== KIF23 (Kinesin-like protein), Chlorocebus sabaeus ==

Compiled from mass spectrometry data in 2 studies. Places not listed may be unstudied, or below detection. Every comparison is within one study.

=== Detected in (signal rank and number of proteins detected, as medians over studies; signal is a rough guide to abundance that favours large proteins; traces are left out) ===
• COS-7 cells [no. 2100 of 7900 (1 study)]
• Vero E6 cells [no. 2200 of 6100 (1 study)]
• Vero E6 cells (Chlorocebus sabaeus with Severe acute respiratory syndrome coronavirus 2) [no. 2200 of 6100 (1 study)]